## STK24 (Serine/threonine-protein kinase 24), Homo sapiens (entries 1 to 277 of 833)

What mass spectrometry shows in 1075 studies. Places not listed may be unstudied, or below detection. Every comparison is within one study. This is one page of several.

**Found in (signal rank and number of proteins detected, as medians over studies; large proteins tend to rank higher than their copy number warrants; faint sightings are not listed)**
* inner limiting membrane; #68 of 670 (1 study)
* epiretinal membrane; #170 of 1200 (1 study)
* iPSC-derived retinal pigment epithelium; #480 of 7600 (1 study)
* platelets; #360 of 3100 (7 studies, 280 to 520)
* mammary epithelial and breast cancer cell lines; #440 of 4300 (1 study)
* lymphoma cell lines; #720 of 9100 (1 study)
* CD4+ T cells; #660 of 7700 (3 studies, 660 to 4100)
* metastatic pancreatic ductal adenocarcinoma tumor; #700 of 7000 (1 study)
* hTERT RPE-1 cells; #730 of 7100 (3 studies, 680 to 2600)
* SW1463 cells; #810 of 8600 (1 study)
* HT-29 cells; #870 of 7500 (5 studies, 630 to 1500)
* RC-K8 cells; #890 of 7800 (1 study)
* SNU-387 cells; #810 of 6300 (2 studies, 420 to 1200)
* RT-112 cells; #540 of 2600 (2 studies, 380 to 700)
* organotypic epidermis; #890 of 6700 (1 study)
* HFFF-TERT fibroblasts (Homo sapiens with human cytomegalovirus); #830 of 5800 (1 study)
* intestinal epithelial cell monolayers; #800 of 5500 (1 study)
* TT cells; #980 of 8100 (1 study)
* blood platelets; #480 of 1900 (3 studies, 360 to 520)
* MFM223 and MDA-MB-231 cells; #910 of 6900 (1 study)
* SiHa cells; #420 of 1400 (1 study)
* HaCaT cells (Homo sapiens with Human alphaherpesvirus 1); #850 of 5800 (1 study)
* retinal pigment epithelium; #940 of 7100 (1 study)
* urothelial cells; #980 of 7500 (1 study)
* luminal progenitor cells; #870 of 5800 (1 study)
* NCI-H660 cells; #1100 of 9500 (1 study)
* menstrual blood-derived mesenchymal stem cells; #420 of 1300 (1 study)
* urothelial cells (Homo sapiens with BK polyomavirus); #1000 of 7500 (1 study)
* TIG-3 cells; #950 of 6700 (1 study)
* low-grade serous ovarian carcinoma cell lines; #870 of 5500 (1 study)
* SEM cells; #1100 of 8100 (1 study)
* SW620 cells; #960 of 6500 (5 studies, 680 to 1500)
* induced regulatory T cells; #720 of 3500 (1 study)
* H441 cells; #1100 of 7700 (2 studies, 760 to 1400)
* carotid atherosclerotic plaque; #830 of 4400 (1 study)
* EBC-1 cells; #890 of 5000 (2 studies, 710 to 1100)
* BT-474 cells; #990 of 6100 (3 studies, 900 to 1900)
* activated CD4+ T cells; #750 of 3400 (1 study)
* OCI-Ly1 cells; #1200 of 7900 (1 study)
* SCaBER cells; #960 of 5400 (1 study)
* pancreatic cancer cells; #1100 of 7000 (2 studies, 1100 to 1200)
* SW480 and SW620 cells; #810 of 3700 (1 study)
* HaCaT cells; #840 of 3900 (7 studies, 690 to 2300)
* Panc 10.05 cells; #1000 of 5500 (1 study)
* HCC1937 cells; #860 of 4100 (1 study)
* EGI-1 cells; #1000 of 5800 (1 study)
* N/TERT keratinocytes; #930 of 4700 (1 study)
* memory T cells; #1000 of 5500 (1 study)
* A375R cells; #1100 of 5600 (1 study)
* dermal microvascular endothelial cells; #1200 of 6700 (2 studies, 1000 to 1300)
* skin organoid epidermis; #1200 of 7100 (1 study)
* SW480 cells; #1200 of 6700 (8 studies, middle half 900 to 1400)
* HUVEC-CS cells; #1100 of 5900 (1 study)
* NLF cells; #870 of 3600 (1 study)
* colon goblet cells; #1200 of 6800 (1 study)
* hematopoietic stem cells; #860 of 3500 (1 study)
* colon organoids; #1000 of 4800 (2 studies, 890 to 1200)
* bronchial epithelial cells (Homo sapiens with Severe acute respiratory syndrome-related coronavirus); #1100 of 5400 (1 study)
* NCI-H1568 cells; #1300 of 7200 (1 study)
* SU.86.86 cells; #1300 of 7900 (1 study)
* HBEC3-KT cells; #1000 of 4600 (1 study)
* A431 cells; #1200 of 6200 (4 studies, 770 to 2100)
* OE19 cells; #850 of 3200 (1 study)
* VM-Cub-1 cells; #740 of 2400 (1 study)
* BJ-5ta cells; #1200 of 6400 (1 study)
* iPSC-derived astrocytes (Homo sapiens with JC polyomavirus); #1300 of 7600 (1 study)
* pluripotent stem cells; #1100 of 5600 (1 study)
* HK-2 cells (Homo sapiens with Severe acute respiratory syndrome coronavirus 2); #1000 of 4300 (1 study)
* NT2-D1 cells; #1100 of 4800 (1 study)
* bronchial epithelial cells (Homo sapiens with Severe acute respiratory syndrome coronavirus 2); #1100 of 5400 (1 study)
* LS1034 cells; #1400 of 7900 (1 study)
* keratinocytes; #1000 of 4100 (6 studies, 650 to 1800)
* testis; #1200 of 5700 (1 study)
* MKN45 cells; #780 of 2400 (1 study)
* adipose tissue mast cells; #860 of 3000 (1 study)
* endothelial cells; #1000 of 4300 (1 study)
* prostate cancer cells; #1500 of 8400 (2 studies, 1400 to 1500)
* HT-1080 cells; #1100 of 5000 (5 studies, 860 to 2500)
* tonsil; #1100 of 5000 (1 study)
* Capan-2 cells; #790 of 2400 (3 studies, 610 to 1500)
* THP-1 macrophages (Homo sapiens with Vaccinia virus); #1400 of 7200 (1 study)
* colon cancer cells; #1300 of 6100 (1 study)
* OVSAHO cells; #1100 of 5000 (1 study)
* endothelial colony forming cells; #1500 of 8300 (1 study)
* AGS cells; #1200 of 5300 (3 studies, 1200 to 1500)
* ileum; #970 of 3500 (1 study)
* HGEK-16 gingival keratinocytes (Homo sapiens with Aggregatibacter aphrophilus); #940 of 3300 (1 study)
* cholangiocytes; #1400 of 7500 (1 study)
* BT-549 cells; #1300 of 5900 (4 studies, 1000 to 1800)
* jejunal enterocytes; #1300 of 6200 (1 study)
* HCT-15 cells; #1300 of 5900 (2 studies, 970 to 1600)
* OECM-1 cells; #1400 of 6700 (1 study)
* Merkel cell carcinoma xenograft tumor (Homo sapiens with Mus musculus); #1700 of 11000 (1 study)
* GSC456 glioblastoma stem cells; #1400 of 7000 (1 study)
* AsPC-1 cells; #1100 of 4000 (3 studies, 1000 to 1300)
* LPS141 cells; #1400 of 6600 (1 study)
* liver endothelial cells; #1600 of 8400 (1 study)
* KYSE-270 cells; #1500 of 8300 (1 study)
* gingival crevicular fluid (Homo sapiens with microbial community); #850 of 2500 (1 study)
* Ishikawa cells; #1300 of 5400 (2 studies, 950 to 1600)
* skin mast cells; #930 of 2900 (1 study)
* RPTEC/TERT1 cells; #990 of 3300 (2 studies, 890 to 1100)
* CD8+ CAR-T cells; #1400 of 6400 (1 study)
* iPSC-derived midbrain progenitor cells; #1400 of 6700 (1 study)
* lung endothelial cells; #1600 of 8500 (1 study)
* HGEK-16 gingival keratinocytes (Homo sapiens with Aggregatibacter aphrophilus with Aggregatibacter actinomycetemcomitans); #1000 of 3300 (1 study)
* pleura; #1300 of 5500 (1 study)
* circulating osteoprogenitor cells; #930 of 2900 (1 study)
* brain endothelial cells; #1600 of 8500 (1 study)
* fibroblasts (Homo sapiens with human cytomegalovirus); #1400 of 6600 (1 study)
* WM239A cells; #1500 of 7200 (1 study)
* C-33 A cells; #650 of 1400 (1 study)
* Hs 578T cells; #1300 of 5600 (2 studies, 760 to 1900)
* monocyte-derived macrophages; #1300 of 5000 (8 studies, middle half 1100 to 1300)
* MV4-11 cells; #1500 of 7000 (4 studies, 1200 to 3500)
* H292 cells; #730 of 1700 (1 study)
* colorectal tumor; #1300 of 5100 (4 studies, 1100 to 1500)
* synovial fibroblasts; #1100 of 4100 (2 studies, 650 to 1600)
* kidney endothelial cells; #1600 of 8500 (1 study)
* A549-hACE2 cells; #1500 of 6700 (1 study)
* low-density neutrophils; #1000 of 3200 (1 study)
* MDA-MB-415 cells; #1100 of 4000 (1 study)
* SW1990 cells; #1500 of 7000 (1 study)
* alveolar type 2 epithelial cells; #920 of 2600 (1 study)
* oral squamous cell carcinoma; #1200 of 4600 (1 study)
* AC16 cells (Homo sapiens with Severe acute respiratory syndrome coronavirus 2); #1200 of 4400 (1 study)
* NCI-H292 cells; #820 of 2000 (1 study)
* jejunal mucosa; #1500 of 6400 (1 study)
* HGEK-16 gingival keratinocytes (Homo sapiens with Aggregatibacter actinomycetemcomitans); #1000 of 3300 (1 study)
* esophagus; #1200 of 4000 (4 studies, 750 to 1900)
* A549-hACE2 cells (Homo sapiens with Severe acute respiratory syndrome coronavirus 2); #1500 of 6700 (1 study)
* microglia; #1600 of 7200 (1 study)
* SK-N-BE(2) cells; #1500 of 6800 (2 studies, 1500 to 1600)
* Panc-1 cells; #1400 of 5900 (7 studies, 950 to 2500)
* blood outgrowth endothelial cells; #1700 of 8300 (1 study)
* trophoblast stem cells; #1300 of 5200 (2 studies, 1200 to 1400)
* gastric cancer cell lines; #1600 of 7500 (1 study)
* tear fluid; #960 of 2700 (6 studies, 600 to 1300)
* neuroblastoma cells; #1100 of 3800 (1 study)
* SK-MEL-147 cells; #1700 of 8000 (1 study)
* bone marrow mesenchymal progenitor cells; #1100 of 3500 (1 study)
* reticulocytes; #640 of 1200 (1 study)
* bronchial epithelial cells; #1100 of 3700 (3 studies, 1100 to 1700)
* EA.hy926 cells; #1700 of 7900 (2 studies, 1400 to 1900)
* bone marrow reticulocytes; #780 of 1700 (1 study)
* COR-L24 cells; #1700 of 8500 (1 study)
* HMEC-1 cells; #1100 of 3300 (1 study)
* NCH82 cells; #950 of 2600 (1 study)
* HPAC cells; #920 of 2400 (3 studies, 780 to 1000)
* CHLA-266 cells; #980 of 2700 (1 study)
* B cells; #1000 of 2900 (3 studies, 1000 to 1100)
* HGEK-16 gingival keratinocytes; #1000 of 3100 (1 study)
* HFFF-TERT fibroblasts; #1600 of 6900 (2 studies, 1400 to 1700)
* VCaP cells; #1600 of 7100 (1 study)
* HFFF-TERT fibroblasts (Homo sapiens with Vaccinia virus); #1600 of 6900 (2 studies, 1500 to 1700)
* HFF-1 cells (Homo sapiens with Human betaherpesvirus 5); #1400 of 5100 (1 study)
* Caki-1 cells; #1100 of 3400 (1 study)
* KGN cells; #1200 of 4100 (3 studies, 1200 to 1400)
* HCT116 cells; #1400 of 5100 (34 studies, middle half 1200 to 1700)
* coronary artery endothelial cells; #1300 of 4700 (3 studies, 750 to 1800)
* mitral valve; #1100 of 3000 (1 study)
* MCF10A cells; #1300 of 4500 (10 studies, middle half 1000 to 2100)
* MDA-MB-468 cells; #1500 of 5600 (5 studies, 760 to 3500)
* SH-SY5Y cells; #1700 of 7300 (14 studies, middle half 1500 to 2400)
* A2780 cells; #1700 of 7300 (3 studies, 1600 to 1900)
* MNT-1 cells; #1500 of 5800 (2 studies, 1100 to 1900)
* KCNR cells; #1800 of 8700 (1 study)
* T cells; #1200 of 3900 (6 studies, 820 to 2100)
* SK-MEL-239 cells; #1300 of 4700 (1 study)
* HUVEC; #1600 of 6300 (6 studies, 810 to 2200)
* SK-OV-3 cells; #1200 of 3900 (5 studies, 610 to 3200)
* cerebellar cortex; #760 of 1500 (1 study)
* OV81.2 cells; #1700 of 7200 (1 study)
* bone marrow stromal stem cells; #1200 of 3700 (1 study)
* gingival fibroblasts (Homo sapiens with Human alphaherpesvirus 1); #1400 of 5200 (1 study)
* A375 cells; #1500 of 5800 (13 studies, middle half 1300 to 1700)
* SCC13 cells; #1300 of 4400 (1 study)
* colorectal adenoma; #1400 of 5200 (2 studies, 660 to 2200)
* JeKo-1 cells; #1500 of 5500 (1 study)
* HFE145 cells; #980 of 2400 (1 study)
* renal proximal tubular epithelial cells (Homo sapiens with BK polyomavirus); #1700 of 7500 (1 study)
* cultured breast cell line; #1700 of 6900 (1 study)
* glioblastoma cells; #1900 of 8700 (2 studies, 1200 to 2600)
* internal thoracic artery endothelial cells; #1100 of 3000 (1 study)
* THP-1 macrophages; #1500 of 5500 (7 studies, 1300 to 2900)
* dermal fibroblasts; #1500 of 5700 (9 studies, middle half 1500 to 1700)
* PL45 cells; #1000 of 2500 (1 study)
* MelJuSo cells; #1400 of 5000 (2 studies, 1200 to 1700)
* KM12C cells; #1700 of 6800 (1 study)
* PC-3 cells; #1700 of 6900 (7 studies, 1400 to 3300)
* renal proximal tubular epithelial cells; #1800 of 7500 (1 study)
* H1299 cells; #1800 of 7500 (2 studies, 1500 to 2100)
* A549 cells (Homo sapiens with Influenza A virus); #1700 of 7100 (4 studies, 1500 to 2900)
* CD4+CCR6+ T cells; #1400 of 5000 (1 study)
* CD8+ T cells; #940 of 2100 (1 study)
* trophectoderm-like cells; #1900 of 8600 (1 study)
* naive T cells; #1500 of 5400 (1 study)
* monocyte-derived mature dendritic cells (Homo sapiens with Human alphaherpesvirus 1); #1300 of 3900 (1 study)
* GP2d cells; #1600 of 6200 (1 study)
* midbrain organoids; #1600 of 6300 (1 study)
* soleus muscle; #1600 of 5800 (1 study)
* Hs 766T cells; #1000 of 2400 (2 studies, 850 to 1200)
* SUIT-2 cells; #980 of 2300 (2 studies, 860 to 1100)
* placenta barrier model; #1700 of 7000 (1 study)
* enteroids; #1600 of 6300 (1 study)
* Caco-2 cells; #1400 of 4900 (6 studies, 700 to 3000)
* ARPE-19 cells; #1700 of 6600 (2 studies, 1600 to 1800)
* HPDE cells; #1000 of 2500 (1 study)
* U-87 MG cells; #1500 of 5200 (4 studies, 1200 to 3000)
* epidermis; #990 of 2200 (2 studies, 780 to 1200)
* T47D cells; #1400 of 4300 (8 studies, middle half 1100 to 1600)
* pancreatic tumor; #1500 of 5100 (4 studies, 1200 to 2400)
* monocyte-derived mature dendritic cells; #1300 of 3900 (1 study)
* colon mucosa; #1300 of 3700 (4 studies, 990 to 1900)
* iPSC-derived macrophages; #1400 of 4500 (4 studies, 1100 to 2000)
* nasal mucosa; #1300 of 4000 (1 study)
* UM-UC-3 cells; #1400 of 4100 (2 studies, 740 to 2000)
* bile; #950 of 2000 (2 studies, 920 to 980)
* MEG-01 cells; #1800 of 7300 (2 studies, 1100 to 2600)
* SaOS-2 cells; #1600 of 5400 (2 studies, 970 to 2100)
* iris; #1100 of 2800 (1 study)
* cardiac endothelial cells; #1900 of 8400 (1 study)
* LX-2 cells; #1800 of 7300 (2 studies, 1300 to 2400)
* MKL-1 cells (Homo sapiens with Merkel cell polyomavirus); #1300 of 3900 (1 study)
* NBL-S cells; #1300 of 3900 (1 study)
* KM12 cells; #1800 of 6700 (1 study)
* KM12SM cells; #1800 of 6700 (1 study)
* A549 cells; #1700 of 6300 (26 studies, middle half 1500 to 2200)
* podocytes; #1200 of 2900 (1 study)
* jejunal enteroids; #1800 of 6700 (1 study)
* SET-2 cells; #1700 of 5900 (1 study)
* Caki-2 cells; #1200 of 3300 (1 study)
* prefrontal cortex; #2000 of 8500 (1 study)
* chronic lymphocytic leukemia cells; #1300 of 3800 (3 studies, 680 to 2200)
* MKN cells; #1000 of 2200 (1 study)
* monocytes; #1200 of 3000 (3 studies, 1000 to 1400)
* T24 cells; #1200 of 3000 (3 studies, 960 to 1300)
* iPSC-derived microglia; #1800 of 6500 (3 studies, 1400 to 2200)
* glioma stem cells; #1800 of 7000 (3 studies, 1600 to 2900)
* neural progenitor cells; #1900 of 7500 (2 studies, 1400 to 2400)
* monocyte-derived mature dendritic cells (Homo sapiens with Human alphaherpesvirus 2); #1400 of 3900 (1 study)
* embryoid bodies; #1900 of 7200 (1 study)
* cardiac fibroblasts; #1400 of 3900 (1 study)
* skin-derived mast cells; #1400 of 4100 (1 study)
* cancer-associated fibroblasts; #1800 of 6700 (2 studies, 1600 to 2000)
* transplanted colon organoids; #1500 of 4700 (1 study)
* meibomian gland carcinoma cells; #1400 of 3800 (1 study)
* CFPAC-1 cells; #1000 of 2200 (2 studies, 900 to 1200)
* pancreas; #1800 of 6200 (3 studies, 1500 to 2400)
* prostate; #1500 of 4700 (2 studies, 1200 to 1800)
* A431/CCKBR cells; #1300 of 3500 (1 study)
* prostate cancer organoids; #1900 of 7100 (1 study)
* pancreatic tumor epithelium; #1300 of 3200 (1 study)
* Mast97 cells; #2100 of 8700 (1 study)
* MOLM-13 cells; #2000 of 7600 (2 studies, 1100 to 2800)
* skin; #1300 of 3600 (8 studies, middle half 1000 to 1700)
* 1BR3-hTERT cells; #1900 of 7400 (1 study)
* MRC-5 cells; #1500 of 4700 (2 studies, 900 to 2200)
* lung; #1600 of 5300 (6 studies, 950 to 3000)
* Ramos cells; #1500 of 4500 (5 studies, 1000 to 2400)
* HEK293A cells; #1500 of 4400 (1 study)
* A-498 cells; #1700 of 5300 (2 studies, 1500 to 1800)
* 92-1 cells; #1200 of 2900 (1 study)
* patient-derived tumoroids; #1800 of 6600 (1 study)
* PSN1 cells; #2100 of 8900 (1 study)
* RPE1 cells; #1300 of 3000 (5 studies, 880 to 1600)
* KM12L4a cells; #1700 of 5600 (1 study)
* HFF-1 cells; #1600 of 4700 (4 studies, 1100 to 2700)
* air-liquid interface bronchial epithelial cultures (Homo sapiens with Rhinovirus C); #1000 of 1900 (1 study)
* esophageal epithelium; #1100 of 2500 (1 study)
* LS180 cells; #2400 of 11000 (1 study)
* HCCLM3 cells; #1700 of 5800 (1 study)
* ovarian tumor; #2000 of 7300 (3 studies)
* urine; #1100 of 2100 (4 studies, 360 to 1400)
* A549 cells (Homo sapiens with Human adenovirus C serotype 5); #1700 of 5600 (1 study)
* iPSC-derived dopaminergic neurons; #2100 of 8800 (1 study)
* MEL202 R625G-DEG cells; #2000 of 7900 (1 study)